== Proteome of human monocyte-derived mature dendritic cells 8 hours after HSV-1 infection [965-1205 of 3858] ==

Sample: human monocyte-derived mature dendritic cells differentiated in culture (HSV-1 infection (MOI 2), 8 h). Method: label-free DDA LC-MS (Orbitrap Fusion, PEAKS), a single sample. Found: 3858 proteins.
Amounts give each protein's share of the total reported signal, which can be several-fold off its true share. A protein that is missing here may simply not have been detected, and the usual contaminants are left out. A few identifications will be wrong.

965. OXSR1, Serine/threonine-protein kinase OSR1 [O95747]; 0.016%
966. CHORDC1, Cysteine and histidine-rich domain-containing protein 1 [Q9UHD1]; 0.016%
967. MYH6, Myosin-6 [P13533]; 0.016%
968. COLGALT1, Procollagen galactosyltransferase 1 [Q8NBJ5]; 0.016%
969. VARS, Valine--tRNA ligase [A0A140T936]; 0.016%
970. TXNL1, Thioredoxin-like protein 1 [K7ER96]; 0.015%
971. NGLY1, Peptide-N(4)-(N-acetyl-beta-glucosaminyl)asparagine amidase [A0A0C4DFP4]; 0.015%
972. FKBP4, Peptidyl-prolyl cis-trans isomerase FKBP4 [Q02790]; 0.015%
973. HEBP2, Heme-binding protein 2 [Q9Y5Z4]; 0.015%
974. NT5C2, Cytosolic purine 5'-nucleotidase [P49902]; 0.015%
975. RBBP4, Histone-binding protein RBBP4 [Q09028]; 0.015%
976. RPL36, Large ribosomal subunit protein eL36 [Q9Y3U8]; 0.015%
977. HPCAL1, Hippocalcin-like protein 1 [P37235]; 0.015%
978. RCC2, Protein RCC2 [Q9P258]; 0.015%
979. MOB3A, MOB kinase activator 3A [Q96BX8]; 0.015%
980. ACTL6A, Actin-like protein 6A [O96019]; 0.015%
981. CCDC6, Coiled-coil domain-containing protein 6 [Q16204]; 0.015%
982. GBP1, Guanylate-binding protein 1 [P32455]; 0.015%
983. EIF3L, Eukaryotic translation initiation factor 3 subunit L [Q9Y262]; 0.015%
984. ACAA1, 3-ketoacyl-CoA thiolase, peroxisomal [P09110]; 0.015%
985. H1-10, Histone H1.10 [Q92522]; 0.015%
986. TRADD, Tumor necrosis factor receptor type 1-associated DEATH domain protein [Q15628]; 0.015%
987. ARHGEF1, Rho guanine nucleotide exchange factor 1 [M0QZR4]; 0.015%
988. SSR4, Translocon-associated protein subunit delta [P51571]; 0.015%
989. PIK3R4, Phosphoinositide 3-kinase regulatory subunit 4 [Q99570]; 0.015%
990. STK10, Serine/threonine-protein kinase 10 [O94804]; 0.015%
991. DOCK10, Dedicator of cytokinesis protein 10 [Q96BY6]; 0.015%
992. ALDH16A1, Aldehyde dehydrogenase family 16 member A1 [Q8IZ83]; 0.015%
993. TRA2B, Transformer-2 protein homolog beta [P62995]; 0.015%
994. PPA2, Inorganic pyrophosphatase 2, mitochondrial [Q9H2U2]; 0.015%
995. DHX15, ATP-dependent RNA helicase DHX15 [O43143]; 0.015%
996. GPX4, Glutathione peroxidase [A0A087X2I2]; 0.015%
997. EEA1, Early endosome antigen 1 [Q15075]; 0.015%
998. SEC61A1, Protein transport protein Sec61 subunit alpha isoform 1 [B4DR61]; 0.015%
999. PDCD5, Programmed cell death protein 5 [O14737]; 0.015%
1000. RPS6, Small ribosomal subunit protein eS6 [P62753]; 0.015%
1001. NSUN2, RNA cytosine C(5)-methyltransferase NSUN2 [Q08J23]; 0.015%
1002. RAB5B, Ras-related protein Rab-5B [P61020]; 0.015%
1003. GABARAPL2, Gamma-aminobutyric acid receptor-associated protein-like 2 [P60520]; 0.015%
1004. PABPN1, Polyadenylate-binding protein 2 [Q86U42]; 0.015%
1005. SLC25A11, Mitochondrial 2-oxoglutarate/malate carrier protein [Q02978]; 0.015%
1006. CZIB, CXXC motif containing zinc binding protein [Q9NWV4]; 0.015%
1007. UBAP2L, Ubiquitin-associated protein 2-like [Q14157]; 0.015%
1008. CSE1L, Exportin-2 [P55060]; 0.015%
1009. HNMT, Histamine N-methyltransferase [P50135]; 0.014%
1010. ATP6V1F, V-type proton ATPase subunit F [Q16864]; 0.014%
1011. UPP1, Uridine phosphorylase 1 [Q16831]; 0.014%
1012. KIF2A, Kinesin-like protein KIF2A [O00139]; 0.014%
1013. GIMAP4, GTPase IMAP family member 4 [Q9NUV9]; 0.014%
1014. MARS1, Methionine--tRNA ligase, cytoplasmic [P56192]; 0.014%
1015. RBM14, RNA-binding protein 14 [Q96PK6]; 0.014%
1016. STAT6, Signal transducer and activator of transcription 6 [P42226]; 0.014%
1017. EIF2S3, Eukaryotic translation initiation factor 2 subunit 3 [P41091]; 0.014%
1018. DST, Dystonin [Q03001]; 0.014%
1019. HN1L, Hematological and neurological-expressed 1-like protein [A6NGP5]; 0.014%
1020. NRBP1, Nuclear receptor-binding protein [Q9UHY1]; 0.014%
1021. CASP3, Caspase-3 [P42574]; 0.014%
1022. PEPD, Xaa-Pro dipeptidase [P12955]; 0.014%
1023. AGFG1, Arf-GAP domain and FG repeat-containing protein 1 [P52594]; 0.014%
1024. SCAMP3, Secretory carrier-associated membrane protein 3 [O14828]; 0.014%
1025. PSMD8, 26S proteasome non-ATPase regulatory subunit 8 [R4GMR5]; 0.014%
1026. RECQL, ATP-dependent DNA helicase Q1 [P46063]; 0.014%
1027. VAV2, Guanine nucleotide exchange factor VAV2 [P52735]; 0.014%
1028. NCKAP1L, Nck-associated protein 1-like [P55160]; 0.014%
1029. CYC1, Cytochrome c1, heme protein, mitochondrial [P08574]; 0.014%
1030. VPS4B, Vacuolar protein sorting-associated protein 4B [O75351]; 0.014%
1031. TMED9, Transmembrane emp24 domain-containing protein 9 [Q9BVK6]; 0.014%
1032. TMCC3, Transmembrane and coiled-coil domain family 3 isoform CRA_c [G3V207]; 0.014%
1033. ASMTL, Probable bifunctional dTTP/UTP pyrophosphatase/methyltransferase protein [O95671]; 0.014%
1034. PDAP1, 28 kDa heat- and acid-stable phosphoprotein [Q13442]; 0.014%
1035. SNX5, Sorting nexin-5 [Q9Y5X3]; 0.014%
1036. IARS2, Isoleucine--tRNA ligase, mitochondrial [Q9NSE4]; 0.014%
1037. FAU, Ubiquitin-like FUBI-ribosomal protein eS30 fusion protein [P62861]; 0.014%
1038. ENSA, Alpha-endosulfine [A6NMQ3]; 0.014%
1039. TOM1, Target of Myb1 membrane trafficking protein [O60784]; 0.014%
1040. G3BP1, Ras GTPase-activating protein-binding protein 1 [Q13283]; 0.014%
1041. GCN1, Stalled ribosome sensor GCN1 [Q92616]; 0.014%
1042. CBX3, Chromobox protein homolog 3 [Q13185]; 0.014%
1043. PYGL, Glycogen phosphorylase, liver form [P06737]; 0.014%
1044. SNRNP70, U1 small nuclear ribonucleoprotein 70 kDa [P08621]; 0.014%
1045. OLA1, Obg-like ATPase 1 [J3KQ32]; 0.014%
1046. ASAP1, Arf-GAP with SH3 domain ANK repeat and PH domain-containing protein 1 [H0YBF7]; 0.014%
1047. GART, Trifunctional purine biosynthetic protein adenosine-3 [P22102]; 0.014%
1048. API5, Apoptosis inhibitor 5 [Q9BZZ5]; 0.014%
1049. TP53BP1, TP53-binding protein 1 [Q12888]; 0.014%
1050. PRDX4, Peroxiredoxin-4 [Q13162]; 0.014%
1051. IL16, Pro-interleukin-16 [Q14005]; 0.014%
1052. PLXNB2, Plexin-B2 [O15031]; 0.014%
1053. HMOX1, Heme oxygenase 1 [P09601]; 0.014%
1054. SRP9, Signal recognition particle 9 kDa protein [P49458]; 0.014%
1055. TAMALIN, Protein TAMALIN [Q7Z6J2]; 0.014%
1056. ITGB1, Integrin beta-1 [P05556]; 0.014%
1057. TMEM33, Transmembrane protein 33 [P57088]; 0.014%
1058. TIMM13, Mitochondrial import inner membrane translocase subunit Tim13 [Q9Y5L4]; 0.014%
1059. FIS1, Mitochondrial fission 1 protein [Q9Y3D6]; 0.014%
1060. UBE2I, SUMO-conjugating enzyme [H3BQQ9]; 0.014%
1061. NIT2, Omega-amidase NIT2 [Q9NQR4]; 0.014%
1062. RPS6KA1, Ribosomal protein S6 kinase [E9PGT3]; 0.014%
1063. PHGDH, D-3-phosphoglycerate dehydrogenase [O43175]; 0.014%
1064. AGK, Acylglycerol kinase mitochondrial [E9PC15]; 0.014%
1065. MAST4, Microtubule-associated serine/threonine-protein kinase 4 [O15021]; 0.013%
1066. DPP7, Dipeptidyl peptidase 2 [Q9UHL4]; 0.013%
1067. SF3B2, Splicing factor 3B subunit 2 [Q13435]; 0.013%
1068. SDHB, Succinate dehydrogenase [ubiquinone] iron-sulfur subunit, mitochondrial [P21912]; 0.013%
1069. SGTA, Small glutamine-rich tetratricopeptide repeat-containing protein alpha [O43765]; 0.013%
1070. TBCB, Tubulin-folding cofactor B [Q99426]; 0.013%
1071. C17orf49, Chromosome 17 open reading frame 49 [F8W038]; 0.013%
1072. PTPA, Serine/threonine-protein phosphatase 2A activator [Q15257]; 0.013%
1073. DYNLL1, Dynein light chain 1, cytoplasmic [P63167]; 0.013%
1074. AGPS, Alkyldihydroxyacetonephosphate synthase, peroxisomal [O00116]; 0.013%
1075. SLC44A1, Choline transporter-like protein 1 [Q8WWI5]; 0.013%
1076. HMGCL, Hydroxymethylglutaryl-CoA lyase, mitochondrial [P35914]; 0.013%
1077. gH, Envelope glycoprotein H [P06477] from Human herpesvirus 1; 0.013%
1078. CLTB, Clathrin light chain B [P09497]; 0.013%
1079. IARS, Isoleucine--tRNA ligase cytoplasmic [J3KR24]; 0.013%
1080. SEC24C, Protein transport protein Sec24C [P53992]; 0.013%
1081. APBB1IP, Amyloid beta A4 precursor protein-binding family B member 1-interacting protein [Q7Z5R6]; 0.013%
1082. TM9SF2, Transmembrane 9 superfamily member 2 [Q99805]; 0.013%
1083. GPD2, Glycerol-3-phosphate dehydrogenase, mitochondrial [P43304]; 0.013%
1084. FDFT1, Squalene synthase [P37268]; 0.013%
1085. PLEKHO2, Pleckstrin homology domain-containing family O member 2 [Q8TD55]; 0.013%
1086. ARF5, ADP-ribosylation factor 5 [P84085]; 0.013%
1087. PSMD9, 26S proteasome non-ATPase regulatory subunit 9 [J3KN29]; 0.013%
1088. LONP1, Lon protease homolog, mitochondrial [P36776]; 0.013%
1089. PSMC1, 26S proteasome regulatory subunit 4 [P62191]; 0.013%
1090. CD81, Tetraspanin [A6NMH8]; 0.013%
1091. PDCL3, Phosducin-like protein 3 [Q9H2J4]; 0.013%
1092. TNFAIP8, Tumor necrosis factor alpha-induced protein 8 [O95379]; 0.013%
1093. GNPDA1, Glucosamine-6-phosphate deaminase 1 [P46926]; 0.013%
1094. SERPINB2, Plasminogen activator inhibitor 2 [P05120]; 0.013%
1095. RCSD1, CapZ-interacting protein [Q6JBY9]; 0.013%
1096. EIF3B, Eukaryotic translation initiation factor 3 subunit B [P55884]; 0.013%
1097. CDKN2AIP, CDKN2A-interacting protein [Q9NXV6]; 0.013%
1098. CPNE3, Copine-3 [O75131]; 0.013%
1099. ADGRE5, Adhesion G protein-coupled receptor E5 [P48960]; 0.013%
1100. PYM1, Partner of Y14 and mago [Q9BRP8]; 0.013%
1101. LPCAT1, Lysophosphatidylcholine acyltransferase 1 [Q8NF37]; 0.013%
1102. DNAJB11, DnaJ homolog subfamily B member 11 [Q9UBS4]; 0.013%
1103. PLPBP, Pyridoxal phosphate homeostasis protein [O94903]; 0.013%
1104. HNRNPUL1, Heterogeneous nuclear ribonucleoprotein U-like protein 1 [Q9BUJ2]; 0.013%
1105. ARHGEF7, Rho guanine nucleotide exchange factor 7 [B1ALK7]; 0.013%
1106. CYB5B, Cytochrome b5 type B [O43169]; 0.013%
1107. GNAQ, Guanine nucleotide-binding protein G(q) subunit alpha [P50148]; 0.013%
1108. DNPH1, 2'-deoxynucleoside 5'-phosphate N-hydrolase 1 [H0Y8X4]; 0.013%
1109. SERPINB10, Serpin B10 [P48595]; 0.013%
1110. VTA1, Chromosome 6 open reading frame 55 isoform CRA_b [A0A087WY55]; 0.013%
1111. EVI2B, Protein EVI2B [P34910]; 0.013%
1112. CVC1, Capsid vertex component 1 [P10201] from Human herpesvirus 1; 0.013%
1113. PLCG2, 1-phosphatidylinositol 4,5-bisphosphate phosphodiesterase gamma-2 [P16885]; 0.013%
1114. EML2, Echinoderm microtubule-associated protein-like 2 [O95834]; 0.013%
1115. F8W031, DUF3456 domain-containing protein; 0.013%
1116. SEC24D, Protein transport protein Sec24D [O94855]; 0.013%
1117. RP2, Protein XRP2 [O75695]; 0.013%
1118. MCTS1, Malignant T-cell-amplified sequence 1 [Q9ULC4]; 0.013%
1119. TRIM25, E3 ubiquitin/ISG15 ligase TRIM25 [Q14258]; 0.013%
1120. LIMS1, LIM and senescent cell antigen-like-containing domain protein 1 [P48059]; 0.013%
1121. PYGB, Glycogen phosphorylase, brain form [P11216]; 0.012%
1122. LBR, Delta(14)-sterol reductase LBR [Q14739]; 0.012%
1123. TES, Testin [Q9UGI8]; 0.012%
1124. BTF3L4, Transcription factor BTF3 homolog 4 [Q96K17]; 0.012%
1125. U2AF1, Splicing factor U2AF 35 kDa subunit [Q01081]; 0.012%
1126. DOK2, Docking protein 2 [O60496]; 0.012%
1127. PSMB7, Proteasome subunit beta type-7 [Q99436]; 0.012%
1128. CSNK2A1, Casein kinase II subunit alpha [P68400]; 0.012%
1129. COPS2, COP9 signalosome complex subunit 2 [B4DIH5]; 0.012%
1130. NSFL1C, NSFL1 cofactor p47 [Q9UNZ2]; 0.012%
1131. STX12, Syntaxin-12 [Q86Y82]; 0.012%
1132. LARS1, Leucine--tRNA ligase, cytoplasmic [Q9P2J5]; 0.012%
1133. ARRB2, Beta-arrestin-2 [P32121]; 0.012%
1134. CDC42SE2, CDC42 small effector protein 2 [Q9NRR3]; 0.012%
1135. WDFY4, WD repeat- and FYVE domain-containing protein 4 [Q6ZS81]; 0.012%
1136. RPL23, Large ribosomal subunit protein uL14 [P62829]; 0.012%
1137. SEMA7A, Semaphorin-7A [O75326]; 0.012%
1138. RUVBL1, RuvB-like 1 [Q9Y265]; 0.012%
1139. SCFD1, Sec1 family domain-containing protein 1 [Q8WVM8]; 0.012%
1140. DDX5, Probable ATP-dependent RNA helicase DDX5 [J3KTA4]; 0.012%
1141. AARS1, Alanine--tRNA ligase, cytoplasmic [P49588]; 0.012%
1142. HVCN1, Voltage-gated hydrogen channel 1 [Q96D96]; 0.012%
1143. SERPINB8, Serpin B8 [P50452]; 0.012%
1144. PDLIM5, PDZ and LIM domain protein 5 [Q96HC4]; 0.012%
1145. RRBP1, Ribosome-binding protein 1 [A0A087WVV2]; 0.012%
1146. ECI1, Enoyl-CoA delta isomerase 1, mitochondrial [P42126]; 0.012%
1147. SKAP2, Src kinase-associated phosphoprotein 2 [O75563]; 0.012%
1148. RAB9A, Ras-related protein Rab-9A [P51151]; 0.012%
1149. PPP1R2, Protein phosphatase inhibitor 2 [E7EMN6]; 0.012%
1150. UL13, Serine/threonine-protein kinase UL13 [P04290] from Human herpesvirus 1; 0.012%
1151. UBA7, Ubiquitin-like modifier-activating enzyme 7 [P41226]; 0.012%
1152. PCNP, PEST proteolytic signal-containing nuclear protein [Q8WW12]; 0.012%
1153. RSU1, Ras suppressor protein 1 [Q15404]; 0.012%
1154. PHB2, Prohibitin-2 [J3KPX7]; 0.012%
1155. PRAM1, PML-RARA-regulated adapter molecule 1 [Q96QH2]; 0.012%
1156. IDH3G, Isocitrate dehydrogenase [NAD] subunit gamma, mitochondrial [P51553]; 0.012%
1157. GALK1, Galactokinase [P51570]; 0.012%
1158. TECR, Very-long-chain enoyl-CoA reductase [Q9NZ01]; 0.012%
1159. AP3B1, AP-3 complex subunit beta-1 [O00203]; 0.012%
1160. RBM8A, RNA-binding protein 8A [Q9Y5S9]; 0.012%
1161. SHTN1, Shootin-1 [A0MZ66]; 0.012%
1162. ISG20, Interferon-stimulated gene 20 kDa protein [Q96AZ6]; 0.012%
1163. SF3A1, Splicing factor 3A subunit 1 [Q15459]; 0.012%
1164. DPP9, Dipeptidyl peptidase 9 [Q86TI2]; 0.012%
1165. ISOC1, Isochorismatase domain-containing protein 1 [Q96CN7]; 0.012%
1166. HTATIP2, Oxidoreductase HTATIP2 [E9PI87]; 0.012%
1167. FUBP3, Far upstream element-binding protein 3 [Q96I24]; 0.012%
1168. gL, Envelope glycoprotein L [P10185] from Human herpesvirus 1; 0.012%
1169. VDAC2, Voltage-dependent anion-selective channel protein 2 [A0A0A0MR02]; 0.012%
1170. RALB, Ras-related protein Ral-B [P11234]; 0.012%
1171. ACE, Angiotensin-converting enzyme [P12821]; 0.012%
1172. VAC14, Protein VAC14 homolog [Q08AM6]; 0.012%
1173. PLD3, 5'-3' exonuclease PLD3 [Q8IV08]; 0.012%
1174. NDUFS3, NADH dehydrogenase [ubiquinone] iron-sulfur protein 3, mitochondrial [O75489]; 0.012%
1175. EPPK1, Epiplakin [P58107]; 0.012%
1176. RPL8, 60S ribosomal protein L8 [E9PKZ0]; 0.012%
1177. ADSS2, Adenylosuccinate synthetase isozyme 2 [P30520]; 0.012%
1178. CSF2RA, Granulocyte-macrophage colony-stimulating factor receptor subunit alpha [P15509]; 0.012%
1179. NEK9, Serine/threonine-protein kinase Nek9 [Q8TD19]; 0.012%
1180. ZNF598, E3 ubiquitin-protein ligase ZNF598 [Q86UK7]; 0.012%
1181. USP7, Ubiquitin carboxyl-terminal hydrolase 7 [Q93009]; 0.012%
1182. GMPPB, Mannose-1-phosphate guanylyltransferase catalytic subunit beta [Q9Y5P6]; 0.012%
1183. RTCB, RNA-splicing ligase RtcB homolog [Q9Y3I0]; 0.012%
1184. TARS1, Threonine--tRNA ligase 1, cytoplasmic [P26639]; 0.012%
1185. PREX1, Phosphatidylinositol 3,4,5-trisphosphate-dependent Rac exchanger 1 protein [Q8TCU6]; 0.012%
1186. GLRX3, Glutaredoxin-3 [O76003]; 0.012%
1187. PNPLA6, Patatin-like phospholipase domain-containing protein 6 [Q8IY17]; 0.012%
1188. PGRMC1, Membrane-associated progesterone receptor component 1 [O00264]; 0.012%
1189. GFM1, Elongation factor G, mitochondrial [Q96RP9]; 0.012%
1190. SMAP2, Stromal membrane-associated protein 2 [Q8WU79]; 0.012%
1191. MOGS, Mannosyl-oligosaccharide glucosidase [Q13724]; 0.011%
1192. ACOT7, Cytosolic acyl coenzyme A thioester hydrolase [O00154]; 0.011%
1193. LPP, Lipoma-preferred partner [Q93052]; 0.011%
1194. MPDU1, Mannose-P-dolichol utilization defect 1 protein [J3KT75]; 0.011%
1195. UBA2, SUMO-activating enzyme subunit 2 [Q9UBT2]; 0.011%
1196. GORASP2, Golgi reassembly-stacking protein 2 [Q9H8Y8]; 0.011%
1197. POR, NADPH--cytochrome P450 reductase [P16435]; 0.011%
1198. KTN1, Kinectin [Q86UP2]; 0.011%
1199. IMPA1, Inositol monophosphatase 1 [P29218]; 0.011%
1200. TMEM205, Transmembrane protein 205 [K7ELQ9]; 0.011%
1201. RHOF, Rho-related GTP-binding protein RhoF [Q9HBH0]; 0.011%
1202. TOMM34, Mitochondrial import receptor subunit TOM34 [Q15785]; 0.011%
1203. LSM2, U6 snRNA-associated Sm-like protein LSm2 [Q9Y333]; 0.011%
1204. SUCLA2, Succinate--CoA ligase [ADP-forming] subunit beta, mitochondrial [Q9P2R7]; 0.011%
1205. DLAT, Dihydrolipoyllysine-residue acetyltransferase component of pyruvate dehydrogenase complex, mitochondrial [P10515]; 0.011%